## Rattus norvegicus Patatin-like phospholipase domain-containing protein 7 (Pnpla7)

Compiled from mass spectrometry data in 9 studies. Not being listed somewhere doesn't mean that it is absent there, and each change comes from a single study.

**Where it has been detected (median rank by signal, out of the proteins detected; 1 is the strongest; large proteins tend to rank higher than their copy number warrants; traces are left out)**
* NR8383 cells: rank 1500 of 6000 (1 study)
* cultured neuronal cells: rank 2200 of 6300 (1 study)
* PC12 cells: rank 2400 of 3600 (1 study)
* kidney: rank 3900 of 7600 (2 studies, 3500 to 4200)
* heart: rank 3900 of 6700 (1 study)
* neurointermediate lobe of pituitary: rank 4400 of 7800 (1 study)

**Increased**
* angiotumoroid (tumor cells plus microvascular fragments) vs tumor cell spheroid [angiotumoroids of primary rat breast tumor cells co-cultured with adipose-derived microvascular fragments in low-attachment culture vs spheroids of primary rat breast tumor cells grown in low-attachment culture]: 1.6-fold (n=4)
* iE-DAP with CDX vs iE-DAP alone [rat alveolar macrophage NR8383 cells]: 1.9-fold (n=4)

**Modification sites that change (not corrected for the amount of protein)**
* S1277 and/or T1281 phosphorylation (Q5BK26): aripiprazole vs untreated [differentiated rat L6 myotubes]: quantified only in aripiprazole (n=4)